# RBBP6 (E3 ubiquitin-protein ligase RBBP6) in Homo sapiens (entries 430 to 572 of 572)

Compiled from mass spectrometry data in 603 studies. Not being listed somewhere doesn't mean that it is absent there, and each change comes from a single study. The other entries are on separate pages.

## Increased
- lung tumor vs normal tumor-adjacent tissue — lung tissue of non-small cell lung cancer patients — 1.6-fold (n=25)
- ONECUT2 induction with doxycycline vs uninduced — human NCI-H510 small cell lung cancer cells with doxycycline-inducible ONECUT2 — 1.8-fold (n=4)
- MEK inhibitor (72 h) vs DMSO — human high-grade serous ovarian cancer cells — 3.1-fold (n=3)
- FB23-2 (8 µM, 24 h) vs DMSO — patient-derived SU-DIPGXIII diffuse midline glioma cells — 2-fold (n=3)
- oxaliplatin vs untreated, both with scramble siRNA — human SW620 colorectal cancer cells — 11-fold (n=3)
- CPSF6 knockdown vs non-silencing control, both at 37 °C — human U-2 OS osteosarcoma cells — 2.2-fold (n=4)
- CPSF6 knockdown vs non-silencing control, both at 32 °C — human U-2 OS osteosarcoma cells — 2.2-fold (n=4)
- CPSF6 knockdown vs non-silencing control, both at 39 °C — human U-2 OS osteosarcoma cells — 2.5-fold (n=4)

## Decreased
- day 120 vs day 0 of differentiation — human cerebral organoids derived from stem cells — 1.5-fold (n=4)
- cortical organoids (IDMA medium) vs undifferentiated iPSCs — 10-week cortical organoids differentiated from human induced pluripotent stem cells vs human induced pluripotent stem cells (UCLiOO017-A-1 line) — 4.5-fold (n=3)
- cortical organoids (BrainPhys medium) vs undifferentiated iPSCs — 10-week cortical organoids differentiated from human induced pluripotent stem cells vs human induced pluripotent stem cells (UCLiOO017-A-1 line) — 15-fold (n=3)
- SARS-CoV infection (24 h) vs mock — human Huh7 hepatoma cells — 1.6-fold (n=3)
- induced hepatocytes vs iPSCs, both control — induced hepatocytes differentiated from human iPSCs in culture vs human induced pluripotent stem cells — 1.6-fold (n=5)
- day 1 vs day 0 of neuronal differentiation — H9 human embryonic stem cells differentiating into induced neurons by NGN2 induction — 1.4-fold (n=2)
- day 2 vs day 0 of neuronal differentiation — H9 human embryonic stem cells differentiating into induced neurons by NGN2 induction — 1.5-fold (n=2)
- day 8 vs day 0 of neuronal differentiation — H9 human embryonic stem cells differentiating into induced neurons by NGN2 induction — 2-fold (n=2)
- day 10 vs day 0 of neuronal differentiation — H9 human embryonic stem cells differentiating into induced neurons by NGN2 induction — 1.6-fold (n=2)
- day 12 vs day 0 of neuronal differentiation — H9 human embryonic stem cells differentiating into induced neurons by NGN2 induction — 1.4-fold (n=2)
- day 7 of neuronal induction vs undifferentiated iPSCs — human iPSC-derived cells carrying doxycycline-inducible NGN2, cultured feeder-free — 2.5-fold (n=3)
- day 14 of neuronal induction vs undifferentiated iPSCs — human iPSC-derived cells carrying doxycycline-inducible NGN2, cultured feeder-free — 3.1-fold (n=3)
- day 10 of neuronal differentiation vs undifferentiated iPSCs — human KOLF2.1J iPSCs differentiated into neurons in culture — 1.5-fold (n=5)
- day 14 of neuronal differentiation vs undifferentiated iPSCs — human KOLF2.1J iPSCs differentiated into neurons in culture — 1.7-fold (n=5)
- day 21 of neuronal differentiation vs undifferentiated iPSCs — human KOLF2.1J iPSCs differentiated into neurons in culture — 1.7-fold (n=5)
- day 28 of neuronal differentiation vs undifferentiated iPSCs — human KOLF2.1J iPSCs differentiated into neurons in culture — 1.8-fold (n=5)
- heat shock (0 h recovery) vs mock shock — NP-40-soluble proteins of human K562 cells — 1.4-fold (n=3)
- ATP6V1E1 knockdown vs non-targeting control — lysosomes isolated by Lyso-IP from human K562 CRISPRi cells (total lysosomal extract) — 2-fold (n=3)
- imatinib-resistant ImR vs parental K562, both drug-free — human K562 chronic myeloid leukemia cells and their imatinib-resistant derivative ImR — 1.4-fold (n=4)
- RUNX1 depletion vs control — RNA-crosslinked protein interphase (OOPS) from human KU812 cells — 1.4-fold (n=3)
- palbociclib (7 days) vs DMSO, in serum-containing medium — human MDA-MB-231 breast cancer cells — 1.6-fold (n=2)
- palbociclib (7 days) vs DMSO, serum-free medium for the last 24 h — human MDA-MB-231 breast cancer cells — 1.6-fold (n=3)
- day 10 vs day 1 of differentiation, with IGF1 — primary human myotubes differentiated in culture from skeletal muscle myoblasts in serum-free medium — 3-fold (n=4)
- PC3 prostate cancer cells vs benign RWPE-1 cells, both in MEM — human PC3 prostate cancer cells vs human RWPE-1 benign prostate epithelial cells — 1.9-fold (n=3)
- day 8 vs day 0 of neuronal induction, 2D culture — human ReNcell neural stem cells differentiated into neurons — 1.4-fold (n=2)
- day 18 vs day 0 of neuronal induction, 2D culture — human ReNcell neural stem cells differentiated into neurons — 1.7-fold (n=2)
- day 3 vs day 0 of neuronal induction, 3D culture — human ReNcell neural stem cells differentiated into neurons — 1.4-fold (n=2)
- day 8 vs day 0 of neuronal induction, 3D culture — human ReNcell neural stem cells differentiated into neurons — 1.6-fold (n=2)
- day 18 vs day 0 of neuronal induction, 3D culture — human ReNcell neural stem cells differentiated into neurons — 1.8-fold (n=2)

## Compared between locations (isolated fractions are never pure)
- nucleus vs cytosol, resting cells — Homo sapiens CD4+ T cells — 11-fold higher (n=3)
- nucleus vs cytoplasm in mock-infected cells — Homo sapiens cultured cells — 21-fold higher (n=4)
- fibroblasts vs iPSCs — Homo sapiens — 1.8-fold lower (n=3)
- foreskin fibroblasts vs H9 embryonic stem cells — Homo sapiens — 1.3-fold lower (n=3)
- foreskin fibroblasts vs HS980 embryonic stem cells — Homo sapiens — 1.6-fold lower (n=3)
- nuclear vs cytoplasmic fraction, mock-infected — Homo sapiens foreskin fibroblasts — 7-fold higher (n=3)
- nuclear fraction vs cytoplasmic fraction — Homo sapiens HEK293F cells — quantified only in nucleus input (n=4)
- HepG2 cells vs PH5CH hepatocytes — Homo sapiens — 1.5-fold lower (n=3)
- HUVECs vs iPSCs — Homo sapiens — 2.9-fold lower (n=3)
- nucleus vs whole cell input — human neural stem cells — 2.9-fold higher (n=4)
- nucleus vs cytosol — human neural stem cells — 3.7-fold higher (n=4)

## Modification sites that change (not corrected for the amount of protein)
- K1030 acetylation (Q7Z6E9): MS-275 (3 µM, 24 h) vs untreated — human HAP1 cells — 1.8-fold higher (n=3)
- K1030 acetylation (Q7Z6E9): HDAC3 knockout with catalytically inactive HDAC3 vs wild type — human HAP1 cells — 1.8-fold higher (n=3)
- K1138 acetylation (Q7Z6E9): KANSL2 knockout vs wild type — human JJN3 multiple myeloma cells — 1.5-fold higher (n=4)
- K1199 acetylation (Q7Z6E9): HDAC3 knockout with catalytically inactive HDAC3 vs wild type — human HAP1 cells — 1.6-fold higher (n=3)
- K1207 acetylation (Q7Z6E9): MS-275 (3 µM, 6 h) vs untreated — human HAP1 cells — 1.4-fold higher (n=3)
- K1207 acetylation (Q7Z6E9): MS-275 (3 µM, 24 h) vs untreated — human HAP1 cells — 2.7-fold higher (n=3)
- K1207 acetylation (Q7Z6E9): HDAC3 knockout with catalytically inactive HDAC3 vs wild type — human HAP1 cells — 1.5-fold higher (n=3)
- K313 acetylation (Q7Z6E9): HDAC3 knockout with catalytically inactive HDAC3 vs wild type — human HAP1 cells — 1.6-fold higher (n=3)
- S1052 phosphorylation (Q7Z6E9): MRTX1257 (24 h) vs DMSO — human MIA PaCa-2 pancreatic cancer cells — 1.4-fold higher (n=4)
- S1179 phosphorylation (Q7Z6E9): SARS-CoV-2 infection (24 h) vs mock — human A549-ACE2 cells — 2.5-fold lower (n=3)
- S1179 phosphorylation (Q7Z6E9): activation for 6 h vs unstimulated — human Jurkat T cells — 3.3-fold higher (n=3)
- S1179 phosphorylation (Q7Z6E9): 500 nM HSND80 (24 h) vs DMSO — human MDA-MB-231 breast cancer cells — 1.6-fold higher (n=4)
- S1179 phosphorylation (Q7Z6E9): cisplatin for 24 h vs untreated, V5-CT45 cells — human OVCAR5 ovarian cancer cells — 2.6-fold lower (n=4)
- S1179 phosphorylation (Q7Z6E9): vvDD-IL2 vaccinia virus infection vs mock — human PANC-1 pancreatic carcinoma cells — 1.3-fold lower (n=4)
- S1179 phosphorylation (Q7Z6E9): USP7 inhibitor (2 h) vs untreated — human retinal pigment epithelial cells — 2.5-fold lower (n=3)
- S1179 phosphorylation (Q7Z6E9): USP7 inhibitor (4 h) vs untreated — human retinal pigment epithelial cells — 3.1-fold lower (n=2)
- S1179 phosphorylation (Q7Z6E9): DYRK1B-SFB overexpression (doxycycline, 36 h) vs DYRK1B control line — human RPE1 epithelial cells — 1.3-fold lower (n=2)
- S1179 phosphorylation (Q7Z6E9): DYRK1A(WT)-SFB overexpression vs parental — human RPE-1 retinal pigment epithelial cells — 1.7-fold lower (n=4)
- S1179 phosphorylation (Q7Z6E9): kinase-dead DYRK1A(K188R)-SFB vs wild-type DYRK1A-SFB overexpression — human RPE-1 retinal pigment epithelial cells — 1.9-fold higher (n=4)
- S1179 phosphorylation (Q7Z6E9): 2 µM rosiglitazone vs solvent control — differentiated human SGBS adipocytes at day 12 — 1.9-fold higher (n=4)
- S1179 phosphorylation (Q7Z6E9): differentiated adipocytes (solvent) vs preadipocytes — differentiated human SGBS adipocytes at day 12 vs human SGBS preadipocytes — 5.4-fold lower (n=4)
- S1221 phosphorylation (Q7Z6E9): SARS-CoV-2 infection (24 h) vs mock — human A549-ACE2 cells — 2.1-fold lower (n=3)
- S1221 phosphorylation (Q7Z6E9): vvDD-IL2 vaccinia virus infection vs mock — human PANC-1 pancreatic carcinoma cells — 2.9-fold higher (n=4)
- S1277 phosphorylation (Q7Z6E9): CT45 siRNA vs control siRNA, carboplatin — human 59M ovarian cancer cells — 2.1-fold lower (n=4)
- S1277 phosphorylation (Q7Z6E9): LB-100 (4 µM, 12 h) vs untreated — human SW-480 colorectal adenocarcinoma cells — 1.6-fold lower (n=4)
- S1328 phosphorylation (Q7Z6E9): CT45 siRNA vs control siRNA, untreated — human 59M ovarian cancer cells — 2.1-fold lower (n=4)
- S1328 phosphorylation (Q7Z6E9): cardiac progenitor cell EVs (30 min) vs PBS — human HMEC-1 microvascular endothelial cells — 2-fold lower (n=3)
- S1328 phosphorylation (Q7Z6E9): activation for 18 h vs unstimulated — human Jurkat T cells — 1.8-fold higher (n=3)
- S1328 phosphorylation (Q7Z6E9): 2 µM rosiglitazone vs solvent control — differentiated human SGBS adipocytes at day 12 — 1.8-fold lower (n=4)
- S1328 phosphorylation (Q7Z6E9): SCF (8 min) vs untreated — human skin-derived mast cells cultured from skin — 2.6-fold higher (n=3)
- S1328 phosphorylation (Q7Z6E9): 8 days vs 0 min of differentiation — human pluripotent stem cells differentiating into cerebral organoids — 1.4-fold higher (n=4)
- S1347 phosphorylation (Q7Z6E9): 30 min anti-IgM stimulation vs unstimulated, both with DMSO solvent — human BL-2 Burkitt lymphoma cells — 1.7-fold lower (n=2)
- S1347 phosphorylation (Q7Z6E9): vvDD-IL2 vaccinia virus infection vs mock — human PANC-1 pancreatic carcinoma cells — 1.6-fold lower (n=4)
- S1422 phosphorylation (Q7Z6E9): vvDD-IL2 vaccinia virus infection vs mock — human PANC-1 pancreatic carcinoma cells — 1.6-fold higher (n=4)
- S1483 phosphorylation (Q7Z6E9): vvDD-IL2 vaccinia virus infection vs mock — human PANC-1 pancreatic carcinoma cells — 2.4-fold lower (n=4)
- S1619 phosphorylation (Q7Z6E9): 10% serum (10 min) vs untreated — human cardiac myocytes (HCM) in culture — 4.1-fold lower (n=4)
- S1625 phosphorylation (Q7Z6E9): 10% serum (10 min) vs untreated — human cardiac myocytes (HCM) in culture — 3.5-fold higher (n=4)
- S1625 phosphorylation (Q7Z6E9): okadaic acid vs untreated — human retinal pigment epithelial cells — 2.1-fold higher (n=3)
- S1625 phosphorylation (Q7Z6E9): DYRK1B-SFB overexpression (doxycycline, 36 h) vs DYRK1B control line — human RPE1 epithelial cells — 1.6-fold lower (n=2)
- S1625 phosphorylation (Q7Z6E9): SCF (8 min) vs untreated — human skin-derived mast cells cultured from skin — quantified only in SCF 8 min (n=3)
- S1625 phosphorylation (Q7Z6E9): SCF (30 min) vs untreated — human skin-derived mast cells cultured from skin — quantified only in SCF 30 min (n=3)
- S1625 phosphorylation (Q7Z6E9): SCF (8 min) vs untreated — human skin-derived mast cells cultured from foreskin tissue — quantified only in SCF 8 min (n=3)
- S1625 phosphorylation (Q7Z6E9): SCF (30 min) vs untreated — human skin-derived mast cells cultured from foreskin tissue — quantified only in SCF 30 min (n=3)
- S1626 phosphorylation (Q7Z6E9): 30 min anti-IgM stimulation vs unstimulated, both with DMSO solvent — human BL-2 Burkitt lymphoma cells — 3.2-fold higher (n=2)
- S1626 phosphorylation (Q7Z6E9): okadaic acid vs untreated — human retinal pigment epithelial cells — 1.9-fold higher (n=3)
- S1644 phosphorylation (Q7Z6E9): SARS-CoV-2 infection (24 h) vs mock — human A549-ACE2 cells — 5-fold lower (n=3)
- S1644 phosphorylation (Q7Z6E9): MRTX1257 (24 h) vs DMSO — human MIA PaCa-2 pancreatic cancer cells — 1.7-fold higher (n=4)
- S1695 phosphorylation (Q7Z6E9): cisplatin for 24 h vs untreated, V5 control cells — human OVCAR5 ovarian cancer cells — 2.4-fold higher (n=4)
- S1695 phosphorylation (Q7Z6E9): cisplatin for 24 h vs untreated, V5-CT45 cells — human OVCAR5 ovarian cancer cells — 2.5-fold higher (n=4)
- S1695 and/or S1699 phosphorylation (Q7Z6E9): CT45 siRNA vs control siRNA, untreated — human 59M ovarian cancer cells — 1.6-fold lower (n=4)
- S1699 phosphorylation (Q7Z6E9): cisplatin for 24 h vs untreated, V5 control cells — human OVCAR5 ovarian cancer cells — 2.7-fold higher (n=4)
- S1699 phosphorylation (Q7Z6E9): cisplatin for 24 h vs untreated, V5-CT45 cells — human OVCAR5 ovarian cancer cells — 2.5-fold higher (n=4)
- S1705 phosphorylation (Q7Z6E9): 8 days vs 0 min of differentiation — human pluripotent stem cells differentiating into cerebral organoids — 1.4-fold lower (n=4)
- S516 phosphorylation (Q7Z6E9): 8 days vs 0 min of differentiation — human pluripotent stem cells differentiating into cerebral organoids — 1.3-fold lower (n=4)
- S688 phosphorylation (Q7Z6E9): MRTX1257 (24 h) vs DMSO — human MIA PaCa-2 pancreatic cancer cells — 1.5-fold higher (n=4)
- S688 phosphorylation (Q7Z6E9): cisplatin for 24 h vs untreated, V5-CT45 cells — human OVCAR5 ovarian cancer cells — quantified only in CT45 untreated (n=4)
- S730 phosphorylation (Q7Z6E9): 18 nM carfilzomib (24 h) vs DMSO — human MM.1S multiple myeloma cells — 9.6-fold higher (n=3)
- S768 phosphorylation (Q7Z6E9): monkeypox virus infection (12 h) vs mock — human foreskin fibroblast HFF-1 cells — 1.7-fold higher (n=5)
- S768 phosphorylation (Q7Z6E9): 10% serum (10 min) vs untreated — human ML-1 cells — 1.7-fold lower (n=4)
- S770 phosphorylation (Q7Z6E9): activation for 18 h vs unstimulated — human Jurkat T cells — 1.7-fold lower (n=3)
- S770 phosphorylation (Q7Z6E9): 10% serum (10 min) vs untreated — human ML-1 cells — 1.7-fold lower (n=4)
- S770 phosphorylation (Q7Z6E9): 10 µM ALGERNON (72 h) vs untreated — human U251 glioblastoma cells — 2.2-fold lower (n=4)
- S772 phosphorylation (Q7Z6E9): MRTX1257 (24 h) vs DMSO — human NCI-H358 lung cancer cells — 1.4-fold higher (n=4)
- S772 phosphorylation (Q7Z6E9): activation for 18 h vs unstimulated — human Jurkat T cells — 1.5-fold lower (n=3)
- S772 phosphorylation (Q7Z6E9): MRTX1257 (24 h) vs DMSO — human MIA PaCa-2 pancreatic cancer cells — 1.4-fold higher (n=4)
- S772 phosphorylation (Q7Z6E9): 10% serum (10 min) vs untreated — human ML-1 cells — 1.7-fold lower (n=4)
- S772 phosphorylation (Q7Z6E9): 18 nM carfilzomib (24 h) vs DMSO — human MM.1S multiple myeloma cells — 20-fold higher (n=3)
- S772 phosphorylation (Q7Z6E9): LB-100 (4 µM, 12 h) vs untreated — human SW-480 colorectal adenocarcinoma cells — 1.6-fold lower (n=4)
- S772 phosphorylation (Q7Z6E9): 10 µM ALGERNON (72 h) vs untreated — human U251 glioblastoma cells — 2.1-fold lower (n=4)
- S780 phosphorylation (Q7Z6E9): okadaic acid vs untreated — human retinal pigment epithelial cells — 1.4-fold lower (n=3)
- S815 phosphorylation (Q7Z6E9): 10% serum (10 min) vs untreated — human HaCaT cells — 22-fold higher (n=4)
- S815 phosphorylation (Q7Z6E9): cisplatin for 24 h vs untreated, V5 control cells — human OVCAR5 ovarian cancer cells — quantified only in V5 untreated (n=4)
- S861 phosphorylation (Q7Z6E9): CT45 siRNA vs control siRNA, untreated — human 59M ovarian cancer cells — 1.9-fold lower (n=4)
- S861 phosphorylation (Q7Z6E9): CT45 siRNA vs control siRNA, carboplatin — human 59M ovarian cancer cells — 2.7-fold lower (n=4)
- S861 phosphorylation (Q7Z6E9): cardiac progenitor cell EVs (30 min) vs PBS — human HMEC-1 microvascular endothelial cells — 1.7-fold higher (n=3)
- S861 phosphorylation (Q7Z6E9): GLP-1 (100 nM) vs buffer with 10 mM glucose — human pancreatic islets from an organ donor — 2.9-fold lower (n=4)
- S861 phosphorylation (Q7Z6E9): kinase-dead DYRK1A(K188R)-SFB vs wild-type DYRK1A-SFB overexpression — human RPE-1 retinal pigment epithelial cells — 1.5-fold lower (n=4)
- S861 phosphorylation (Q7Z6E9): LB-100 (4 µM, 12 h) vs untreated — human SW-480 colorectal adenocarcinoma cells — 1.6-fold lower (n=4)
- S873 phosphorylation (Q7Z6E9): hypoxia and glucose deprivation vs normoxia and glucose-replete — human 5637 bladder cancer cells — 1.6-fold higher (n=3)
- S873 phosphorylation (Q7Z6E9): 30 min anti-IgM stimulation vs unstimulated, both with DMSO solvent — human BL-2 Burkitt lymphoma cells — 1.5-fold lower (n=2)
- S873 phosphorylation (Q7Z6E9): MRTX1257 (24 h) vs DMSO — human NCI-H358 lung cancer cells — 1.4-fold higher (n=4)
- S873 phosphorylation (Q7Z6E9): Salmonella infection (30 min) vs uninfected — human HCT116 cells — 1.7-fold lower (n=3)
- S873 phosphorylation (Q7Z6E9): okadaic acid vs untreated — human retinal pigment epithelial cells — 1.3-fold higher (n=3)
- S960 phosphorylation (Q7Z6E9): CT45 siRNA vs control siRNA, carboplatin — human 59M ovarian cancer cells — 2.4-fold lower (n=4)
- S960 phosphorylation (Q7Z6E9): cisplatin for 24 h vs untreated, V5 control cells — human OVCAR5 ovarian cancer cells — 3.9-fold higher (n=4)
- S960 phosphorylation (Q7Z6E9): 4 days vs 0 min of differentiation — human pluripotent stem cells differentiating into cerebral organoids — 1.4-fold higher (n=4)
- S960 phosphorylation (Q7Z6E9): 8 days vs 0 min of differentiation — human pluripotent stem cells differentiating into cerebral organoids — 1.5-fold higher (n=4)
- S960 phosphorylation (Q7Z6E9): 10 µM L41 (72 h) vs untreated — human U251 glioblastoma cells — 1.5-fold lower (n=4)
- T1087 phosphorylation (Q7Z6E9): MRTX1257 (24 h) vs DMSO — human NCI-H358 lung cancer cells — 1.6-fold lower (n=4)
- T1194 phosphorylation (Q7Z6E9): USP7 inhibitor (4 h) vs untreated — human retinal pigment epithelial cells — 1.3-fold lower (n=2)
- T1222 phosphorylation (Q7Z6E9): vvDD-IL2 vaccinia virus infection vs mock — human PANC-1 pancreatic carcinoma cells — 1.9-fold higher (n=4)
- T984 phosphorylation (Q7Z6E9): 2 µM rosiglitazone vs solvent control — differentiated human SGBS adipocytes at day 12 — 3.6-fold higher (n=4)
- T984 phosphorylation (Q7Z6E9): differentiated adipocytes (solvent) vs preadipocytes — differentiated human SGBS adipocytes at day 12 vs human SGBS preadipocytes — 3-fold lower (n=4)
- T984 phosphorylation (Q7Z6E9): additional 10% serum (10 min) vs untreated — human SU-DHL-4 cells — 3-fold higher (n=4)
- T984 phosphorylation (Q7Z6E9): LB-100 (4 µM, 12 h) vs untreated — human SW-480 colorectal adenocarcinoma cells — 1.5-fold lower (n=4)